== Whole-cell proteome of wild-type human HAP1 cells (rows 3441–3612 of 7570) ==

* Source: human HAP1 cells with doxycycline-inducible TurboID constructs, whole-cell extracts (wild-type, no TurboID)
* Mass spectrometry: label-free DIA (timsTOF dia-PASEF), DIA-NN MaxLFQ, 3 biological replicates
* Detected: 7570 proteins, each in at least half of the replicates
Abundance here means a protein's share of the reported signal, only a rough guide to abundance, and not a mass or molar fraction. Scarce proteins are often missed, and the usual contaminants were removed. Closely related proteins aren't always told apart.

{"gene name": "SCAF1", "protein id": "Q9H7N4", "protein": "Splicing factor, arginine/serine-rich 19", "share (ppm)": 40}
{"gene name": "VPS50", "protein id": "Q96JG6", "protein": "Syndetin", "share (ppm)": 40}
{"gene name": "CASP9", "protein id": "P55211", "protein": "Caspase-9", "share (ppm)": 40}
{"gene name": "TMED3", "protein id": "Q9Y3Q3", "protein": "Transmembrane emp24 domain-containing protein 3", "share (ppm)": 40}
{"gene name": "INTS11", "protein id": "Q5TA45", "protein": "Integrator complex subunit 11", "share (ppm)": 40}
{"gene name": "TWSG1", "protein id": "Q9GZX9", "protein": "Twisted gastrulation protein homolog 1", "share (ppm)": 40}
{"gene name": "HABP4", "protein id": "Q5JVS0", "protein": "Intracellular hyaluronan-binding protein 4", "share (ppm)": 40}
{"gene name": "RMND5A", "protein id": "Q9H871", "protein": "E3 ubiquitin-protein transferase RMND5A", "share (ppm)": 40}
{"gene name": "PLS1", "protein id": "Q14651", "protein": "Plastin-1", "share (ppm)": 40}
{"gene name": "TRIP4", "protein id": "Q15650", "protein": "Activating signal cointegrator 1", "share (ppm)": 40}
{"gene name": "NAA20", "protein id": "P61599", "protein": "N-alpha-acetyltransferase 20", "share (ppm)": 40}
{"gene name": "THAP12", "protein id": "O43422", "protein": "52 kDa repressor of the inhibitor of the protein kinase", "share (ppm)": 40}
{"gene name": "SZRD1", "protein id": "Q7Z422", "protein": "SUZ RNA-binding domain-containing", "share (ppm)": 40}
{"gene name": "ARL6IP1", "protein id": "Q15041", "protein": "ADP-ribosylation factor-like protein 6-interacting protein 1", "share (ppm)": 40}
{"gene name": "NUP42", "protein id": "O15504", "protein": "Nucleoporin NUP42", "share (ppm)": 40}
{"gene name": "SMYD5", "protein id": "Q6GMV2", "protein": "Protein-lysine N-trimethyltransferase SMYD5", "share (ppm)": 40}
{"gene name": "TRIM5", "protein id": "Q9C035", "protein": "Tripartite motif-containing protein 5", "share (ppm)": 40}
{"gene name": "NDC1", "protein id": "Q9BTX1", "protein": "Nucleoporin NDC1", "share (ppm)": 40}
{"gene name": "NAA35", "protein id": "Q5VZE5", "protein": "N-alpha-acetyltransferase 35, NatC auxiliary subunit", "share (ppm)": 40}
{"gene name": "MORF4L2", "protein id": "Q15014", "protein": "Mortality factor 4-like protein 2", "share (ppm)": 40}
{"gene name": "HERC5", "protein id": "Q9UII4", "protein": "E3 ISG15--protein ligase HERC5", "share (ppm)": 40}
{"gene name": "PPP1R18", "protein id": "Q6NYC8", "protein": "Phostensin", "share (ppm)": 40}
{"gene name": "SVIP", "protein id": "Q8NHG7", "protein": "Small VCP/p97-interacting protein", "share (ppm)": 39}
{"gene name": "PITHD1", "protein id": "Q9GZP4", "protein": "PITH domain-containing protein 1", "share (ppm)": 39}
{"gene name": "METTL16", "protein id": "Q86W50", "protein": "RNA N(6)-adenosine-methyltransferase METTL16", "share (ppm)": 39}
{"gene name": "CDC25C", "protein id": "P30307", "protein": "M-phase inducer phosphatase 3", "share (ppm)": 39}
{"gene name": "TRMT2A", "protein id": "Q8IZ69", "protein": "tRNA (uracil-5-)-methyltransferase homolog A", "share (ppm)": 39}
{"gene name": "POLR1F", "protein id": "Q3B726", "protein": "DNA-directed RNA polymerase I subunit RPA43", "share (ppm)": 39}
{"gene name": "PUS3", "protein id": "Q9BZE2", "protein": "tRNA pseudouridine(38/39) synthase", "share (ppm)": 39}
{"gene name": "PLA2G15", "protein id": "Q8NCC3", "protein": "Lysosomal phospholipase A and acyltransferase", "share (ppm)": 39}
{"gene name": "ANKZF1", "protein id": "Q9H8Y5", "protein": "tRNA endonuclease ANKZF1", "share (ppm)": 39}
{"gene name": "FARP1", "protein id": "Q9Y4F1", "protein": "FERM, ARHGEF and pleckstrin domain-containing protein 1", "share (ppm)": 39}
{"gene name": "ATP6AP1", "protein id": "Q15904", "protein": "V-type proton ATPase subunit S1", "share (ppm)": 39}
{"gene name": "ZNF318", "protein id": "Q5VUA4", "protein": "Zinc finger protein 318", "share (ppm)": 39}
{"gene name": "KCTD5", "protein id": "Q9NXV2", "protein": "BTB/POZ domain-containing protein KCTD5", "share (ppm)": 39}
{"gene name": "C14orf119", "protein id": "Q9NWQ9", "protein": "Uncharacterized protein C14orf119", "share (ppm)": 39}
{"gene name": "RBBP6", "protein id": "Q7Z6E9", "protein": "E3 ubiquitin-protein ligase RBBP6", "share (ppm)": 39}
{"gene name": "MED1", "protein id": "Q15648", "protein": "Mediator of RNA polymerase II transcription subunit 1", "share (ppm)": 39}
{"gene name": "TLK2", "protein id": "Q86UE8", "protein": "Serine/threonine-protein kinase tousled-like 2", "share (ppm)": 39}
{"gene name": "NT5C", "protein id": "Q8TCD5", "protein": "5'(3')-deoxyribonucleotidase, cytosolic type", "share (ppm)": 39}
{"gene name": "MRPL4", "protein id": "Q9BYD3", "protein": "Large ribosomal subunit protein uL4m", "share (ppm)": 39}
{"gene name": "NFKB1", "protein id": "P19838", "protein": "Nuclear factor NF-kappa-B p105 subunit", "share (ppm)": 39}
{"gene name": "PTGES2", "protein id": "Q9H7Z7", "protein": "Prostaglandin E synthase 2", "share (ppm)": 39}
{"gene name": "MAGI1", "protein id": "Q96QZ7", "protein": "Membrane-associated guanylate kinase, WW and PDZ domain-containing protein 1", "share (ppm)": 39}
{"gene name": "NACC1", "protein id": "Q96RE7", "protein": "Nucleus accumbens-associated protein 1", "share (ppm)": 39}
{"gene name": "MMS22L", "protein id": "Q6ZRQ5", "protein": "Protein MMS22-like", "share (ppm)": 39}
{"gene name": "ASCC1", "protein id": "Q8N9N2", "protein": "Activating signal cointegrator 1 complex subunit 1", "share (ppm)": 39}
{"gene name": "IPO8", "protein id": "O15397", "protein": "Importin-8", "share (ppm)": 39}
{"gene name": "WDCP", "protein id": "Q9H6R7", "protein": "WD repeat and coiled-coil-containing protein", "share (ppm)": 39}
{"gene name": "CDCA5", "protein id": "Q96FF9", "protein": "Sororin", "share (ppm)": 39}
{"gene name": "NAB2", "protein id": "Q15742", "protein": "NGFI-A-binding protein 2", "share (ppm)": 39}
{"gene name": "CMAS", "protein id": "Q8NFW8", "protein": "N-acylneuraminate cytidylyltransferase", "share (ppm)": 39}
{"gene name": "SLC35E1", "protein id": "Q96K37", "protein": "Solute carrier family 35 member E1", "share (ppm)": 39}
{"gene name": "RRP7A", "protein id": "Q9Y3A4", "protein": "Ribosomal RNA-processing protein 7 homolog A", "share (ppm)": 39}
{"gene name": "BORCS5", "protein id": "Q969J3", "protein": "BLOC-1-related complex subunit 5", "share (ppm)": 39}
{"gene name": "VPS26B", "protein id": "Q4G0F5", "protein": "Vacuolar protein sorting-associated protein 26B", "share (ppm)": 39}
{"gene name": "HAUS7", "protein id": "Q99871", "protein": "HAUS augmin-like complex subunit 7", "share (ppm)": 39}
{"gene name": "SIPA1", "protein id": "Q96FS4", "protein": "Signal-induced proliferation-associated protein 1", "share (ppm)": 39}
{"gene name": "MZT1", "protein id": "Q08AG7", "protein": "Mitotic-spindle organizing protein 1", "share (ppm)": 39}
{"gene name": "MPDZ", "protein id": "O75970", "protein": "Multiple PDZ domain protein", "share (ppm)": 39}
{"gene name": "TDG", "protein id": "Q13569", "protein": "G/T mismatch-specific thymine DNA glycosylase", "share (ppm)": 39}
{"gene name": "GNB1L", "protein id": "Q9BYB4", "protein": "Guanine nucleotide-binding protein subunit beta-like protein 1", "share (ppm)": 39}
{"gene name": "DPH1", "protein id": "Q9BZG8", "protein": "2-(3-amino-3-carboxypropyl)histidine synthase subunit 1", "share (ppm)": 39}
{"gene name": "FAR2", "protein id": "Q96K12", "protein": "Fatty acyl-CoA reductase 2", "share (ppm)": 39}
{"gene name": "PIH1D1", "protein id": "Q9NWS0", "protein": "PIH1 domain-containing protein 1", "share (ppm)": 39}
{"gene name": "MCAM", "protein id": "P43121", "protein": "Cell surface glycoprotein MUC18", "share (ppm)": 39}
{"gene name": "RHOT2", "protein id": "Q8IXI1", "protein": "Mitochondrial Rho GTPase 2", "share (ppm)": 39}
{"gene name": "OARD1", "protein id": "Q9Y530", "protein": "ADP-ribose glycohydrolase OARD1", "share (ppm)": 39}
{"gene name": "POLR3B", "protein id": "Q9NW08", "protein": "DNA-directed RNA polymerase III subunit RPC2", "share (ppm)": 39}
{"gene name": "GIT1", "protein id": "Q9Y2X7", "protein": "ARF GTPase-activating protein GIT1", "share (ppm)": 39}
{"gene name": "LIG4", "protein id": "P49917", "protein": "DNA ligase 4", "share (ppm)": 39}
{"gene name": "ZC3H18", "protein id": "Q86VM9", "protein": "Zinc finger CCCH domain-containing protein 18", "share (ppm)": 39}
{"gene name": "COMT", "protein id": "P21964", "protein": "Catechol O-methyltransferase", "share (ppm)": 39}
{"gene name": "PACSIN3", "protein id": "Q9UKS6", "protein": "Protein kinase C and casein kinase substrate in neurons protein 3", "share (ppm)": 39}
{"gene name": "TFB2M", "protein id": "Q9H5Q4", "protein": "Dimethyladenosine transferase 2, mitochondrial", "share (ppm)": 39}
{"gene name": "NAPRT", "protein id": "Q6XQN6", "protein": "Nicotinate phosphoribosyltransferase", "share (ppm)": 39}
{"gene name": "CEP97", "protein id": "Q8IW35", "protein": "Centrosomal protein of 97 kDa", "share (ppm)": 39}
{"gene name": "ATP5MK", "protein id": "Q96IX5", "protein": "ATP synthase F(0) complex subunit k, mitochondrial", "share (ppm)": 39}
{"gene name": "PPIL3", "protein id": "Q9H2H8", "protein": "Peptidyl-prolyl cis-trans isomerase-like 3", "share (ppm)": 39}
{"gene name": "NPTN", "protein id": "Q9Y639", "protein": "Neuroplastin", "share (ppm)": 39}
{"gene name": "ANKHD1", "protein id": "Q8IWZ3", "protein": "Ankyrin repeat and KH domain-containing protein 1", "share (ppm)": 39}
{"gene name": "TBPL1", "protein id": "P62380", "protein": "TATA box-binding protein-like 1", "share (ppm)": 39}
{"gene name": "IRF2BP1", "protein id": "Q8IU81", "protein": "Interferon regulatory factor 2-binding protein 1", "share (ppm)": 39}
{"gene name": "USP19", "protein id": "O94966", "protein": "Ubiquitin carboxyl-terminal hydrolase 19", "share (ppm)": 38}
{"gene name": "TRIM27", "protein id": "P14373", "protein": "Zinc finger protein RFP", "share (ppm)": 38}
{"gene name": "MAPKAPK5", "protein id": "Q8IW41", "protein": "MAP kinase-activated protein kinase 5", "share (ppm)": 38}
{"gene name": "GRN", "protein id": "P28799", "protein": "Progranulin", "share (ppm)": 38}
{"gene name": "PTGR2", "protein id": "Q8N8N7", "protein": "Prostaglandin reductase 2", "share (ppm)": 38}
{"gene name": "AKAP8", "protein id": "O43823", "protein": "A-kinase anchor protein 8", "share (ppm)": 38}
{"gene name": "HS2ST1", "protein id": "Q7LGA3", "protein": "Heparan sulfate 2-O-sulfotransferase 1", "share (ppm)": 38}
{"gene name": "ELAVL2", "protein id": "Q12926", "protein": "ELAV-like protein 2", "share (ppm)": 38}
{"gene name": "SEC14L1", "protein id": "Q92503", "protein": "SEC14-like protein 1", "share (ppm)": 38}
{"gene name": "ZC3HC1", "protein id": "Q86WB0", "protein": "Zinc finger C3HC-type protein 1", "share (ppm)": 38}
{"gene name": "GNG10", "protein id": "P50151", "protein": "Guanine nucleotide-binding protein G(I)/G(S)/G(O) subunit gamma-10", "share (ppm)": 38}
{"gene name": "CIAO2B", "protein id": "Q9Y3D0", "protein": "Cytosolic iron-sulfur assembly component 2B", "share (ppm)": 38}
{"gene name": "POMP", "protein id": "Q9Y244", "protein": "Proteasome maturation protein", "share (ppm)": 38}
{"gene name": "NSUN6", "protein id": "Q8TEA1", "protein": "tRNA (cytosine(72)-C(5))-methyltransferase NSUN6", "share (ppm)": 38}
{"gene name": "ARMC9", "protein id": "Q7Z3E5", "protein": "LisH domain-containing protein ARMC9", "share (ppm)": 38}
{"gene name": "FANCD2", "protein id": "Q9BXW9", "protein": "Fanconi anemia group D2 protein", "share (ppm)": 38}
{"gene name": "TRIM9", "protein id": "Q9C026", "protein": "E3 ubiquitin-protein ligase TRIM9", "share (ppm)": 38}
{"gene name": "GTF2A2", "protein id": "P52657", "protein": "Transcription initiation factor IIA subunit 2", "share (ppm)": 38}
{"gene name": "MRPL45", "protein id": "Q9BRJ2", "protein": "Large ribosomal subunit protein mL45", "share (ppm)": 38}
{"gene name": "HLTF", "protein id": "Q14527", "protein": "Helicase-like transcription factor", "share (ppm)": 38}
{"gene name": "CD276", "protein id": "Q5ZPR3", "protein": "CD276 antigen", "share (ppm)": 38}
{"gene name": "RFK", "protein id": "Q969G6", "protein": "Riboflavin kinase", "share (ppm)": 38}
{"gene name": "GALK2", "protein id": "Q01415", "protein": "N-acetylgalactosamine kinase", "share (ppm)": 38}
{"gene name": "NEDD4L", "protein id": "Q96PU5", "protein": "E3 ubiquitin-protein ligase NEDD4-like", "share (ppm)": 38}
{"gene name": "SARS2", "protein id": "Q9NP81", "protein": "Serine--tRNA ligase, mitochondrial", "share (ppm)": 38}
{"gene name": "TBC1D9B", "protein id": "Q66K14", "protein": "TBC1 domain family member 9B", "share (ppm)": 38}
{"gene name": "ALDH4A1", "protein id": "P30038", "protein": "Delta-1-pyrroline-5-carboxylate dehydrogenase, mitochondrial", "share (ppm)": 38}
{"gene name": "MAP4K5", "protein id": "Q9Y4K4", "protein": "Mitogen-activated protein kinase kinase kinase kinase 5", "share (ppm)": 38}
{"gene name": "ANKMY2", "protein id": "Q8IV38", "protein": "Ankyrin repeat and MYND domain-containing protein 2", "share (ppm)": 38}
{"gene name": "KIF13B", "protein id": "Q9NQT8", "protein": "Kinesin-like protein KIF13B", "share (ppm)": 38}
{"gene name": "BRD1", "protein id": "O95696", "protein": "Bromodomain-containing protein 1", "share (ppm)": 38}
{"gene name": "MSH3", "protein id": "P20585", "protein": "DNA mismatch repair protein Msh3", "share (ppm)": 38}
{"gene name": "INTS14", "protein id": "Q96SY0", "protein": "Integrator complex subunit 14", "share (ppm)": 38}
{"gene name": "WRNIP1", "protein id": "Q96S55", "protein": "ATPase WRNIP1", "share (ppm)": 38}
{"gene name": "AFF4", "protein id": "Q9UHB7", "protein": "AF4/FMR2 family member 4", "share (ppm)": 38}
{"gene name": "CRADD", "protein id": "P78560", "protein": "Death domain-containing protein CRADD", "share (ppm)": 38}
{"gene name": "ZMYM2", "protein id": "Q9UBW7", "protein": "Zinc finger MYM-type protein 2", "share (ppm)": 38}
{"gene name": "NPEPL1", "protein id": "Q8NDH3", "protein": "Probable aminopeptidase NPEPL1", "share (ppm)": 38}
{"gene name": "CHID1", "protein id": "Q9BWS9", "protein": "Chitinase domain-containing protein 1", "share (ppm)": 38}
{"gene name": "EP400", "protein id": "Q96L91", "protein": "E1A-binding protein p400", "share (ppm)": 38}
{"gene name": "SYPL1", "protein id": "Q16563", "protein": "Synaptophysin-like protein 1", "share (ppm)": 38}
{"gene name": "GOLPH3L", "protein id": "Q9H4A5", "protein": "Golgi phosphoprotein 3-like", "share (ppm)": 38}
{"gene name": "TARS2", "protein id": "Q9BW92", "protein": "Threonine--tRNA ligase, mitochondrial", "share (ppm)": 38}
{"gene name": "MRFAP1L2", "protein id": "B2RBV5", "protein": "MORF4 family associated protein 1 like 2", "share (ppm)": 38}
{"gene name": "SCCPDH", "protein id": "Q8NBX0", "protein": "Saccharopine dehydrogenase-like oxidoreductase", "share (ppm)": 38}
{"gene name": "YTHDC1", "protein id": "Q96MU7", "protein": "YTH domain-containing protein 1", "share (ppm)": 38}
{"gene name": "BSDC1", "protein id": "Q9NW68", "protein": "BSD domain-containing protein 1", "share (ppm)": 38}
{"gene name": "PML", "protein id": "P29590", "protein": "Protein PML", "share (ppm)": 38}
{"gene name": "STRIP1", "protein id": "Q5VSL9", "protein": "Striatin-interacting protein 1", "share (ppm)": 38}
{"gene name": "NUDT9", "protein id": "Q9BW91", "protein": "ADP-ribose pyrophosphatase, mitochondrial", "share (ppm)": 38}
{"gene name": "POLR3K", "protein id": "Q9Y2Y1", "protein": "DNA-directed RNA polymerase III subunit RPC10", "share (ppm)": 38}
{"gene name": "METTL2B", "protein id": "Q6P1Q9", "protein": "tRNA N(3)-cytidine methyltransferase METTL2B", "share (ppm)": 38}
{"gene name": "RFLNB", "protein id": "Q8N5W9", "protein": "Refilin-B", "share (ppm)": 38}
{"gene name": "DNAJB6", "protein id": "O75190", "protein": "DnaJ homolog subfamily B member 6", "share (ppm)": 38}
{"gene name": "DHPS", "protein id": "P49366", "protein": "Deoxyhypusine synthase", "share (ppm)": 38}
{"gene name": "NEDD4", "protein id": "P46934", "protein": "E3 ubiquitin-protein ligase NEDD4", "share (ppm)": 38}
{"gene name": "MMAB", "protein id": "Q96EY8", "protein": "Corrinoid adenosyltransferase MMAB", "share (ppm)": 38}
{"gene name": "BAG1", "protein id": "Q99933", "protein": "BAG family molecular chaperone regulator 1", "share (ppm)": 38}
{"gene name": "ZC3H13", "protein id": "Q5T200", "protein": "Zinc finger CCCH domain-containing protein 13", "share (ppm)": 38}
{"gene name": "MRPL43", "protein id": "Q8N983", "protein": "Large ribosomal subunit protein mL43", "share (ppm)": 38}
{"gene name": "CCDC18", "protein id": "Q5T9S5", "protein": "Coiled-coil domain-containing protein 18", "share (ppm)": 38}
{"gene name": "DDX49", "protein id": "Q9Y6V7", "protein": "Probable ATP-dependent RNA helicase DDX49", "share (ppm)": 38}
{"gene name": "MTMR1", "protein id": "Q13613", "protein": "Phosphatidylinositol-3-phosphate phosphatase MTMR1", "share (ppm)": 38}
{"gene name": "CDC42BPB", "protein id": "Q9Y5S2", "protein": "Serine/threonine-protein kinase MRCK beta", "share (ppm)": 38}
{"gene name": "PNMA1", "protein id": "Q8ND90", "protein": "Paraneoplastic antigen Ma1", "share (ppm)": 38}
{"gene name": "NDRG2", "protein id": "Q9UN36", "protein": "Protein NDRG2", "share (ppm)": 38}
{"gene name": "ORC6", "protein id": "Q9Y5N6", "protein": "Origin recognition complex subunit 6", "share (ppm)": 38}
{"gene name": "SLC39A10", "protein id": "Q9ULF5", "protein": "Zinc transporter ZIP10", "share (ppm)": 38}
{"gene name": "DPCD", "protein id": "Q9BVM2", "protein": "Protein DPCD", "share (ppm)": 38}
{"gene name": "NBN", "protein id": "O60934", "protein": "Nibrin", "share (ppm)": 38}
{"gene name": "RPAP1", "protein id": "Q9BWH6", "protein": "RNA polymerase II-associated protein 1", "share (ppm)": 38}
{"gene name": "CMSS1", "protein id": "Q9BQ75", "protein": "Protein CMSS1", "share (ppm)": 38}
{"gene name": "FAM32A", "protein id": "Q9Y421", "protein": "Protein FAM32A", "share (ppm)": 38}
{"gene name": "NSMCE1", "protein id": "Q8WV22", "protein": "Non-structural maintenance of chromosomes element 1 homolog", "share (ppm)": 38}
{"gene name": "GM2A", "protein id": "P17900", "protein": "Ganglioside GM2 activator", "share (ppm)": 38}
{"gene name": "VPS28", "protein id": "Q9UK41", "protein": "Vacuolar protein sorting-associated protein 28 homolog", "share (ppm)": 38}
{"gene name": "BICD1", "protein id": "Q96G01", "protein": "Protein bicaudal D homolog 1", "share (ppm)": 37}
{"gene name": "SCAF8", "protein id": "Q9UPN6", "protein": "SR-related and CTD-associated factor 8", "share (ppm)": 37}
{"gene name": "PRKAA1", "protein id": "Q13131", "protein": "5'-AMP-activated protein kinase catalytic subunit alpha-1", "share (ppm)": 37}
{"gene name": "VPS53", "protein id": "Q5VIR6", "protein": "Vacuolar protein sorting-associated protein 53 homolog", "share (ppm)": 37}
{"gene name": "ATF7IP", "protein id": "Q6VMQ6", "protein": "Activating transcription factor 7-interacting protein 1", "share (ppm)": 37}
{"gene name": "UPP1", "protein id": "Q16831", "protein": "Uridine phosphorylase 1", "share (ppm)": 37}
{"gene name": "TOMM5", "protein id": "Q8N4H5", "protein": "Mitochondrial import receptor subunit TOM5 homolog", "share (ppm)": 37}
{"gene name": "POGLUT1", "protein id": "Q8NBL1", "protein": "Protein O-glucosyltransferase 1", "share (ppm)": 37}
{"gene name": "SAP30BP", "protein id": "Q9UHR5", "protein": "SAP30-binding protein", "share (ppm)": 37}
{"gene name": "NIPBL", "protein id": "Q6KC79", "protein": "Nipped-B-like protein", "share (ppm)": 37}
{"gene name": "MRPL9", "protein id": "Q9BYD2", "protein": "Large ribosomal subunit protein bL9m", "share (ppm)": 37}
{"gene name": "BCKDHB", "protein id": "P21953", "protein": "2-oxoisovalerate dehydrogenase subunit beta, mitochondrial", "share (ppm)": 37}
{"gene name": "ATP2C1", "protein id": "P98194", "protein": "Calcium-transporting ATPase type 2C member 1", "share (ppm)": 37}